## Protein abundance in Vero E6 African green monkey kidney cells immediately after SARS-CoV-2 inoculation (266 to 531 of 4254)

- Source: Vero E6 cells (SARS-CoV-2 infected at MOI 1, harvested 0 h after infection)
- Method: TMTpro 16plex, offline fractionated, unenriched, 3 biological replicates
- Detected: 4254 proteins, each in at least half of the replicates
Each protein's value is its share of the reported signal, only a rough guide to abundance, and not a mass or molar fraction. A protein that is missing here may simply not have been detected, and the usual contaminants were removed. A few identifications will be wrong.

| gene | protein | abundance (%) |
| --- | --- | --- |
| EFL1 | Elongation factor like GTPase 1 | 0.072 |
| DDX1 | DEAD-box helicase 1 | 0.072 |
| LASP1 | LIM and SH3 protein 1 | 0.071 |
| EIF5B | Eukaryotic translation initiation factor 5B | 0.071 |
| CAPG | Capping actin protein, gelsolin like | 0.071 |
| VDAC1 | Non-selective voltage-gated ion channel VDAC1 | 0.071 |
| SNRPA1 | Small nuclear ribonucleoprotein polypeptide A | 0.07 |
| DCTN1 | CAP-Gly domain-containing protein | 0.07 |
| FTSJ3 | pre-rRNA processing protein FTSJ3 | 0.07 |
| RPL15 | Ribosomal protein L15 | 0.07 |
| CDC5L | Cell division cycle 5 like | 0.07 |
| RTCB | RNA-splicing ligase RtcB homolog | 0.07 |
| A0A0D9RRX3 | 60S ribosomal protein L36a-like | 0.07 |
| ERC1 | ELKS/RAB6-interacting/CAST family member 1 | 0.07 |
| YWHAE | Tyrosine 3-monooxygenase/tryptophan 5-monooxygenase activation protein epsilon | 0.069 |
| TFAM | Transcription factor A, mitochondrial | 0.069 |
| ITGA3 | Integrin subunit alpha 3 | 0.069 |
| A0A0D9SCR9 | Large ribosomal subunit protein eL31 | 0.069 |
| SNRNP70 | Small nuclear ribonucleoprotein U1 subunit 70 | 0.069 |
| NSRP1 | Nuclear speckle splicing regulatory protein 1 | 0.069 |
| SF3A1 | Splicing factor 3a subunit 1 | 0.069 |
| CD44 | CD44 molecule (Indian blood group) | 0.069 |
| CCDC86 | Coiled-coil domain containing 86 | 0.068 |
| ABCF2 | ATP-binding cassette sub-family F member 2 | 0.068 |
| A0A0D9RRQ8 | SURF6 domain-containing protein | 0.068 |
| DDX17 | DEAD-box helicase 17 | 0.068 |
| FKBP1A | Peptidylprolyl isomerase | 0.068 |
| UBTF | Upstream binding transcription factor | 0.068 |
| NOP2 | SAM_MT_RSMB_NOP domain-containing protein | 0.067 |
| HMGB2 | High mobility group box 2 | 0.067 |
| VCP | Valosin containing protein | 0.067 |
| NCL | Nucleolin | 0.067 |
| DNAJB1 | DnaJ heat shock protein family (Hsp40) member B1 | 0.067 |
| SSRP1 | FACT complex subunit SSRP1 | 0.067 |
| CKAP4 | Cytoskeleton associated protein 4 | 0.067 |
| MAPRE3 | Microtubule associated protein RP/EB family member 3 | 0.067 |
| GLOD4 | Glyoxalase domain containing 4 | 0.067 |
| DDX54 | ATP-dependent RNA helicase DDX54 | 0.066 |
| CCT7 | T-complex protein 1 subunit eta | 0.066 |
| EDF1 | Endothelial differentiation related factor 1 | 0.066 |
| A0A0D9S3E8 | Large ribosomal subunit protein uL14 | 0.066 |
| FASN | Fatty acid synthase | 0.066 |
| ANKLE2 | Ankyrin repeat and LEM domain containing 2 | 0.066 |
| PITRM1 | Pitrilysin metallopeptidase 1 | 0.066 |
| HNRNPDL | Heterogeneous nuclear ribonucleoprotein D like | 0.066 |
| CLIC4 | Chloride intracellular channel protein | 0.065 |
| COTL1 | Coactosin like F-actin binding protein 1 | 0.065 |
| EHD1 | EH domain containing 1 | 0.065 |
| VARS | Valyl-tRNA synthetase | 0.065 |
| NOP14 | NOP14 nucleolar protein | 0.065 |
| RRP1B | Ribosomal RNA processing 1B | 0.065 |
| HIST1H1C | Histone cluster 1 H1 family member c | 0.065 |
| TCOF1 | Treacle ribosome biogenesis factor 1 | 0.065 |
| LARP1 | La ribonucleoprotein domain family member 1 | 0.064 |
| UGGT1 | UDP-glucose glycoprotein glucosyltransferase 1 | 0.064 |
| HNRNPUL1 | Heterogeneous nuclear ribonucleoprotein U like 1 | 0.064 |
| A0A0D9SBD1 | Pyruvate kinase | 0.063 |
| FTL | Ferritin | 0.063 |
| BMS1 | BMS1 ribosome biogenesis factor | 0.063 |
| RPS6 | 40S ribosomal protein S6 | 0.063 |
| PABPC4 | Polyadenylate-binding protein | 0.063 |
| A0A0D9R6H5 | Small ribosomal subunit protein uS8 | 0.063 |
| GOT2 | Aspartate aminotransferase | 0.063 |
| RPS8 | 40S ribosomal protein S8 | 0.062 |
| LUC7L2 | LUC7 like 2, pre-mRNA splicing factor | 0.062 |
| TCERG1 | Transcription elongation regulator 1 | 0.062 |
| CAPRIN1 | Cell cycle associated protein 1 | 0.062 |
| FLII | FLII actin remodeling protein | 0.062 |
| RNF20 | E3 ubiquitin protein ligase | 0.062 |
| HECTD1 | HECT domain E3 ubiquitin protein ligase 1 | 0.062 |
| KPNA2 | Importin subunit alpha | 0.062 |
| SLC25A3 | Solute carrier family 25 member 3 | 0.061 |
| HARS | Histidyl-tRNA synthetase | 0.061 |
| ATAD2 | ATPase family AAA domain containing 2 | 0.061 |
| A0A0D9RG34 | RRM domain-containing protein | 0.06 |
| YWHAG | Tyrosine 3-monooxygenase/tryptophan 5-monooxygenase activation protein gamma | 0.06 |
| NOP56 | NOP56 ribonucleoprotein | 0.06 |
| A0A0D9RD68 | Parathymosin | 0.06 |
| A0A0D9RFM7 | S5 DRBM domain-containing protein | 0.06 |
| DHX15 | DEAH-box helicase 15 | 0.06 |
| A0A0D9S9C5 | Protein S100 | 0.06 |
| TIMM44 | Mitochondrial import inner membrane translocase subunit TIM44 | 0.06 |
| A0A0D9S814 | ATPase inhibitor, mitochondrial | 0.06 |
| EIF1AX | Eukaryotic translation initiation factor 1A X-linked | 0.059 |
| GART | Trifunctional purine biosynthetic protein adenosine-3 | 0.059 |
| POLR1A | RNA polymerase I subunit A | 0.059 |
| EEF1D | Elongation factor 1-delta | 0.059 |
| ANXA6 | Annexin | 0.059 |
| TJP1 | Tight junction protein 1 | 0.059 |
| RPS7 | 40S ribosomal protein S7 | 0.059 |
| USP9X | Ubiquitin specific peptidase 9 X-linked | 0.059 |
| A0A0D9SE43 | Non-histone chromosomal protein HMG-17 | 0.058 |
| MSH6 | DNA mismatch repair protein | 0.058 |
| PURA | Purine rich element binding protein A | 0.058 |
| NUCB1 | Nucleobindin 1 | 0.058 |
| TPX2 | TPX2 microtubule nucleation factor | 0.058 |
| BAZ1B | Bromodomain adjacent to zinc finger domain 1B | 0.058 |
| SART3 | Spliceosome associated factor 3, U4/U6 recycling protein | 0.058 |
| CYFIP1 | Cytoplasmic FMR1-interacting protein | 0.058 |
| EIF4H | Eukaryotic translation initiation factor 4H | 0.057 |
| H2AFY | Core histone macro-H2A | 0.057 |
| LRPAP1 | LDL receptor related protein associated protein 1 | 0.057 |
| PSMA7 | Proteasome subunit alpha type | 0.057 |
| DDX19A | DEAD-box helicase 19A | 0.057 |
| A0A0D9QWP9 | Ribosomal_L18e/L15P domain-containing protein | 0.057 |
| A0A0D9S4E1 | Phosphatidylethanolamine-binding protein 1 | 0.056 |
| DDX18 | RNA helicase | 0.056 |
| TCEA1 | Transcription elongation factor A1 | 0.056 |
| SEPTIN8 | Septin 8 | 0.056 |
| EIF4B | Eukaryotic translation initiation factor 4B | 0.056 |
| GIGYF2 | GRB10 interacting GYF protein 2 | 0.056 |
| MCM4 | DNA helicase | 0.056 |
| A0A0D9SA62 | Peptidyl-prolyl cis-trans isomerase | 0.056 |
| MANF | Mesencephalic astrocyte derived neurotrophic factor | 0.056 |
| BCAP31 | B cell receptor associated protein 31 | 0.056 |
| TAGLN | Transgelin | 0.055 |
| HK2 | Hexokinase 2 | 0.055 |
| CTPS1 | CTP synthase | 0.055 |
| U2SURP | U2 snRNP associated SURP domain containing | 0.055 |
| GOLGB1 | Golgin B1 | 0.055 |
| A0A0D9R7C5 | small monomeric GTPase | 0.055 |
| TSG101 | Tumor susceptibility 101 | 0.055 |
| LGALS1 | Galectin | 0.055 |
| PLCB3 | 1-phosphatidylinositol 4,5-bisphosphate phosphodiesterase | 0.055 |
| RBM25 | RNA binding motif protein 25 | 0.055 |
| ROCK2 | Rho-associated protein kinase | 0.055 |
| DNMT1 | DNA (cytosine-5)-methyltransferase | 0.054 |
| LARP7 | La ribonucleoprotein domain family member 7 | 0.054 |
| API5 | Apoptosis inhibitor 5 | 0.054 |
| CAD | Carbamoyl-phosphate synthetase 2, aspartate transcarbamylase, and dihydroorotase | 0.054 |
| UMPS | Uridine monophosphate synthetase | 0.054 |
| HUWE1 | HECT, UBA and WWE domain containing E3 ubiquitin protein ligase 1 | 0.054 |
| A0A0D9SBL0 | 60S ribosomal protein L6 | 0.053 |
| STMN1 | Stathmin | 0.053 |
| UGDH | UDP-glucose 6-dehydrogenase | 0.053 |
| KPNA1 | Importin subunit alpha | 0.053 |
| USP5 | Ubiquitin carboxyl-terminal hydrolase | 0.053 |
| PDCD11 | Programmed cell death 11 | 0.053 |
| IDH2 | Isocitrate dehydrogenase | 0.053 |
| CNP | 2,3-cyclic-nucleotide 3-phosphodiesterase | 0.053 |
| RRS1 | Ribosome biogenesis regulatory protein | 0.052 |
| POGLUT2 | Protein O-glucosyltransferase 2 | 0.052 |
| MRPS31 | Mitochondrial ribosomal protein S31 | 0.052 |
| CHD1 | Chromodomain helicase DNA binding protein 1 | 0.052 |
| IK | IK cytokine | 0.052 |
| RRM1 | Ribonucleoside-diphosphate reductase | 0.052 |
| TOP2A | DNA topoisomerase 2 | 0.052 |
| PWP2 | Periodic tryptophan protein 2 homolog | 0.052 |
| GCN1 | GCN1 activator of EIF2AK4 | 0.052 |
| VAPA | VAMP associated protein A | 0.052 |
| A0A0D9SB97 | 60S ribosomal protein L36 | 0.052 |
| PSAP | Prosaposin | 0.052 |
| COLGALT1 | Collagen beta(1-O)galactosyltransferase 1 | 0.052 |
| HSPA4 | Heat shock protein family A (Hsp70) member 4 | 0.052 |
| SAMHD1 | SAM and HD domain containing deoxynucleoside triphosphate triphosphohydrolase 1 | 0.052 |
| A0A0D9QYW2 | Proliferation-associated 2G4 | 0.052 |
| STAG1 | Stromal antigen 1 | 0.052 |
| HNRNPA2B1 | Heterogeneous nuclear ribonucleoprotein A2/B1 | 0.052 |
| THOC2 | THO complex 2 | 0.051 |
| MYO6 | Myosin VI | 0.051 |
| NUCB2 | Nucleobindin 2 | 0.051 |
| SLTM | SAFB like transcription modulator | 0.051 |
| PPP1R9A | Protein phosphatase 1 regulatory subunit 9A | 0.051 |
| SLK | STE20 like kinase | 0.051 |
| SF3A3 | Splicing factor 3a subunit 3 | 0.051 |
| PHB2 | Prohibitin | 0.051 |
| CORO1C | Coronin | 0.051 |
| ACTR3 | Actin related protein 3 | 0.051 |
| PDS5A | PDS5 cohesin associated factor A | 0.051 |
| ACSL3 | Acyl-CoA synthetase long chain family member 3 | 0.051 |
| IGF2R | Insulin like growth factor 2 receptor | 0.051 |
| NDUFA2 | NADH dehydrogenase [ubiquinone] 1 alpha subcomplex subunit 2 | 0.051 |
| UTP20 | UTP20 small subunit processome component | 0.051 |
| EIF4G2 | Eukaryotic translation initiation factor 4 gamma 2 | 0.051 |
| SEPTIN2 | Septin 2 | 0.05 |
| SMC4 | Structural maintenance of chromosomes protein | 0.05 |
| EIF2B1 | Eukaryotic translation initiation factor 2B subunit alpha | 0.05 |
| BTF3 | Transcription factor BTF3 | 0.05 |
| DDX3Y | DEAD-box helicase 3 Y-linked | 0.05 |
| NUP93 | Nuclear pore complex protein Nup93 | 0.05 |
| MYEF2 | Myelin expression factor 2 | 0.05 |
| MYOF | Myoferlin | 0.05 |
| XRN2 | 5-3 exoribonuclease | 0.05 |
| GPS1 | G protein pathway suppressor 1 | 0.05 |
| IARS | Isoleucyl-tRNA synthetase | 0.049 |
| AP2A2 | AP-2 complex subunit alpha | 0.049 |
| LIMA1 | LIM domain and actin binding 1 | 0.049 |
| ANP32A | Acidic nuclear phosphoprotein 32 family member A | 0.049 |
| A0A0D9S5R0 | S_100 domain-containing protein | 0.049 |
| H1FX | H1 histone family member X | 0.049 |
| TMED10 | Transmembrane p24 trafficking protein 10 | 0.049 |
| TOP1 | DNA topoisomerase I | 0.049 |
| DNAJC13 | DnaJ heat shock protein family (Hsp40) member C13 | 0.049 |
| PSMC6 | Proteasome 26S subunit, ATPase 6 | 0.049 |
| SERBP1 | SERPINE1 mRNA binding protein 1 | 0.049 |
| ATP2B1 | Calcium-transporting ATPase | 0.049 |
| OCIAD2 | OCIA domain containing 2 | 0.049 |
| SUGP2 | SURP and G-patch domain containing 2 | 0.049 |
| RANBP2 | RAN binding protein 2 | 0.049 |
| PKLR | Pyruvate kinase | 0.048 |
| TSR1 | TSR1 ribosome maturation factor | 0.048 |
| A0A0D9SDY5 | Large ribosomal subunit protein eL22 | 0.048 |
| MRPL39 | Mitochondrial ribosomal protein L39 | 0.048 |
| FHL2 | Four and a half LIM domains 2 | 0.048 |
| GADD45GIP1 | GADD45G interacting protein 1 | 0.048 |
| HELLS | Helicase, lymphoid specific | 0.048 |
| TSN | Translin | 0.048 |
| LMNB1 | Lamin B1 | 0.048 |
| FEN1 | Flap endonuclease 1 | 0.048 |
| CORO1B | Coronin | 0.048 |
| PPFIA1 | PTPRF interacting protein alpha 1 | 0.047 |
| RDX | Radixin | 0.047 |
| BANF1 | Barrier to autointegration factor 1 | 0.047 |
| PRPF38B | Pre-mRNA processing factor 38B | 0.047 |
| INF2 | Inverted formin, FH2 and WH2 domain containing | 0.047 |
| CUL3 | Cullin 3 | 0.047 |
| CARS | Cysteinyl-tRNA synthetase | 0.046 |
| GFPT1 | Glutamine--fructose-6-phosphate transaminase 1 | 0.046 |
| GNAI2 | G protein subunit alpha i2 | 0.046 |
| RPS6KA4 | Ribosomal protein S6 kinase | 0.046 |
| HDAC2 | Histone deacetylase 2 | 0.046 |
| XRCC6 | X-ray repair cross complementing 6 | 0.046 |
| AIFM1 | Apoptosis inducing factor mitochondria associated 1 | 0.046 |
| PHLDB1 | Pleckstrin homology like domain family B member 1 | 0.046 |
| FH | Fumarate hydratase | 0.046 |
| XPO1 | Exportin 1 | 0.046 |
| GDI1 | Rab GDP dissociation inhibitor | 0.046 |
| BZW2 | Basic leucine zipper and W2 domains 2 | 0.046 |
| GPC4 | Glypican 4 | 0.046 |
| A0A0D9SC47 | Calponin | 0.046 |
| AIMP1 | Aminoacyl tRNA synthetase complex interacting multifunctional protein 1 | 0.046 |
| BZW1 | Basic leucine zipper and W2 domains 1 | 0.046 |
| SYNCRIP | Synaptotagmin binding cytoplasmic RNA interacting protein | 0.046 |
| POLDIP3 | DNA polymerase delta interacting protein 3 | 0.046 |
| PSMD11 | Proteasome 26S subunit, non-ATPase 11 | 0.046 |
| EPS8 | Epidermal growth factor receptor pathway substrate 8 | 0.045 |
| TRIM28 | Tripartite motif containing 28 | 0.045 |
| MRPS22 | Mitochondrial ribosomal protein S22 | 0.045 |
| RUVBL2 | RuvB-like helicase | 0.045 |
| PICALM | Phosphatidylinositol binding clathrin assembly protein | 0.045 |
| MIA3 | MIA SH3 domain ER export factor 3 | 0.045 |
| RANGAP1 | Ran GTPase activating protein 1 | 0.045 |
| PSMD7 | Proteasome 26S subunit, non-ATPase 7 | 0.045 |
| AHNAK | AHNAK nucleoprotein | 0.045 |
| ABCC4 | ATP binding cassette subfamily C member 4 | 0.045 |
| CNBP | CCHC-type zinc finger nucleic acid binding protein | 0.045 |
| GLS | Glutaminase | 0.044 |
| PDAP1 | PP28 domain-containing protein | 0.044 |
| SNX2 | Sorting nexin 2 | 0.044 |
| CLASP1 | Cytoplasmic linker associated protein 1 | 0.044 |
| A0A0D9SB20 | Translocon-associated protein subunit gamma | 0.044 |
| GTF3C1 | General transcription factor IIIC subunit 1 | 0.044 |
| NCKAP1 | NCK associated protein 1 | 0.044 |
| CYP3A5 | Cytochrome P450 family 3 subfamily A member 5 | 0.044 |
| CDC42BPB | CDC42 binding protein kinase beta | 0.044 |
| SNW1 | SNW domain containing 1 | 0.044 |
| PRKACA | Protein kinase cAMP-activated catalytic subunit alpha | 0.044 |
| SOD2 | Superoxide dismutase | 0.044 |
| GNL2 | Nucleolar GTP-binding protein 2 | 0.044 |
| NUP155 | Nucleoporin 155 | 0.044 |
| RRAS2 | RAS related 2 | 0.044 |
| VGF | VGF nerve growth factor inducible | 0.044 |
| A0A0D9SCC3 | AAA domain-containing protein | 0.044 |
| NUDC | Nuclear distribution C, dynein complex regulator | 0.044 |
| PSMD6 | Proteasome 26S subunit, non-ATPase 6 | 0.044 |
| MYL12A | Myosin light chain 12A | 0.044 |